Ubiquinone biosynthesis protein (EGM_11774) in Macaca fascicularis

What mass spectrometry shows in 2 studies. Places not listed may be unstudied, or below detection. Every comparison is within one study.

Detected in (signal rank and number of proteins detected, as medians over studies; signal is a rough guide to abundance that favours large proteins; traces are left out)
cerebral cortex: rank 1900 of 5300 (1 study)
liver: rank 2100 of 4300 (1 study)
spinal cord: rank 2400 of 5200 (1 study)